**Homo sapiens CYP4F3 – Cytochrome P450 4F3**

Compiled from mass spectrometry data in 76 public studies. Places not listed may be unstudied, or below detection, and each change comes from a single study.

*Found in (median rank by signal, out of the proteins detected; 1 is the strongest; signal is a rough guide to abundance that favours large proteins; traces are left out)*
- blood neutrophils: rank 260 of 3800 (9 studies, middle half 190 to 350)
- hepatocytes: rank 280 of 3500 (7 studies, 87 to 1200)
- neutrophils: rank 430 of 2900 (3 studies, 340 to 670)
- primary hepatocytes: rank 780 of 4900 (3 studies, 570 to 1000)
- liver: rank 900 of 4700 (20 studies, middle half 630 to 1200)
- low-density neutrophils: rank 770 of 3200 (1 study)
- bile duct: rank 980 of 4600 (1 study)
- vertebra bone marrow: rank 1100 of 5400 (1 study)
- gingival crevicular fluid (Homo sapiens with microbial community): rank 820 of 2500 (1 study)
- hepatocyte spheroids: rank 990 of 3200 (3 studies, 280 to 1600)
- pelvis: rank 1500 of 5400 (1 study)
- pelvis bone marrow: rank 1500 of 5500 (1 study)
- liver spheroids: rank 1200 of 3600 (2 studies, 450 to 2000)
- HepaRG cells: rank 1100 of 2400 (1 study)
- liver metastasis: rank 1900 of 7000 (1 study)
- organotypic epidermis: rank 2000 of 6700 (1 study)
- blood: rank 1400 of 3400 (1 study)
- vertebra: rank 1900 of 5700 (1 study)
- Capan-2 cells: rank 1800 of 4900 (1 study)
- skull: rank 1900 of 5100 (1 study)
- bronchial epithelial cells: rank 1900 of 3700 (1 study)
- skin: rank 1900 of 3400 (1 study)
- skin organoid epidermis: rank 3000 of 7100 (1 study)
- skull bone marrow: rank 2300 of 4300 (1 study)
- peripheral blood mononuclear cells: rank 2900 of 6600 (1 study)
- SW1463 cells: rank 3400 of 8600 (1 study)
- pancreatic stroma: rank 2700 of 5300 (1 study)
- kidney: rank 2800 of 4600 (2 studies, 1200 to 4400)
- exocrine pancreas parenchyma: rank 3200 of 5900 (1 study)
- melanoma: rank 3500 of 7300 (1 study)
- breast tumor: rank 2800 of 4100 (1 study)
- HPNE cells: rank 3300 of 4900 (1 study)
- PEO1 cells: rank 3900 of 6300 (1 study)
- metastatic pancreatic ductal adenocarcinoma tumor: rank 4300 of 7000 (1 study)
- A549 cells: rank 4700 of 7900 (1 study)
- KYSE-270 cells: rank 5300 of 8300 (1 study)
- HaCaT cells: rank 5600 of 9000 (2 studies, 5000 to 6200)
- lung: rank 5600 of 8800 (1 study)
- COR-L24 cells: rank 5700 of 8500 (1 study)

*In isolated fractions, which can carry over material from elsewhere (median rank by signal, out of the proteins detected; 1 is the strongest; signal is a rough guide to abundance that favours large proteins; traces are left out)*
- liver, microsomes: rank 46 of 3800 (1 study)
- liver, low-speed pellet: rank 190 of 3600 (1 study)
- liver, RIPA-soluble fraction: rank 390 of 2200 (1 study)

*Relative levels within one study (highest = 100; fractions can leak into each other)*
- HCC1937 cells 100, MDA-MB-468 cells 69, MDA-MB-231 cells 46, SUM185PE cells 41, down to MDA-MB-453 cells 32
- hepatocytes 100, Kupffer cells 6, hepatic stellate cells 1
- stromal vascular fraction 100

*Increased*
- microdissected parenchymal regions of pancreas from pancreatic ductal adenocarcinoma patients; neoplastic parenchyma vs histologically healthy acinar parenchyma: 2.7x (n=9)
- human Ff-I01 iPSCs differentiated into hepatocyte-like cells in 2D culture; day 13 of differentiation vs day 0 iPSCs: 1.7x (n=3)
- human Ff-I01 iPSCs differentiated into hepatocyte-like cells in 2D culture; day 17 of differentiation vs day 0 iPSCs: 20x (n=2)
- human Ff-I01 iPSCs differentiated into hepatocyte-like cells in 2D culture; day 21 of differentiation vs day 0 iPSCs: 43x (n=3)
- fresh-frozen tumour tissue from patients with liver or bile duct cancers; hepatocellular carcinoma vs intrahepatic cholangiocarcinoma on normal liver: 11x (n=6)
- sonicate fluid from arthroplasty components removed at revision surgery from people; periprosthetic joint infection vs non-infectious arthroplasty failure: 9.2x (n=24)
- postoperative abdominal drain fluid from patients after pancreatic surgery; postoperative leakage vs no leakage, day 3 after surgery: 2.2x (n=14)
- human SW1222 colorectal cancer cells; hypoxia vs normoxia, both at pH 7.4: 2.8x (n=3)
- human SW1222 colorectal cancer cells; hypoxia vs normoxia, both at pH 6.4: 6.5x (n=3)
- human SW1222 colorectal cancer cells; acidic pH 6.4 vs pH 7.4, both in hypoxia: 6.6x (n=3)
- tissue-engineered human veins; reconditioning with whole blood vs decellularized: 4.2x (n=15)

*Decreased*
- differentiated human HepaRG hepatocyte-like cells; high-dose deoxynivalenol vs DMSO vehicle: 1.7x (n=4)
- human HepG2 cells; PRMT6 knockout vs none, both in JMJD5 knockout cells: 1.8x (n=3)
- liver tissue from patients with hepatocellular carcinoma; hepatocellular carcinoma tumor vs adjacent non-tumor tissue: 2.7x (n=124)
- liver tissue of hepatocellular carcinoma patients; hepatocellular carcinoma tumor vs matched adjacent non-tumor tissue: 3.6x (n=8)
- formalin-fixed paraffin-embedded liver tissue from patients with hepatocellular carcinoma; lymphocyte-rich hepatocellular carcinoma vs adjacent normal tissue: 2.6x (n=13)
- immune cell-depleted cell pellets (tumor, hepatocyte and stromal cells) from liver tissue of patients with hepatocellular carcinoma; hepatocellular carcinoma tumor vs adjacent non-tumorous liver: 2.1x (n=29)
- RIPA-soluble protein fraction of human liver tissue; severe alcohol-related hepatitis vs healthy liver: 4.1x (n=11)
- RIPA-soluble protein fraction of human liver tissue; severe alcohol-related hepatitis vs alcohol-related cirrhosis: 2.2x (n=12)
- RIPA-insoluble protein fraction of human liver tissue; severe alcohol-related hepatitis vs healthy liver: 2.8x (n=11)
- RIPA-insoluble protein fraction of human liver tissue; severe alcohol-related hepatitis vs alcohol-related cirrhosis: 2.3x (n=11)

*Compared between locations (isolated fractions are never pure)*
- Homo sapiens; hepatic stellate cells vs hepatocytes: 950x lower (n=3)
- Homo sapiens; low-density vs normal-density neutrophils, both from G-CSF-treated donors: 1.8x lower (n=6)
- Homo sapiens; low-density vs normal-density neutrophils, both after surgery: 3x lower (n=4)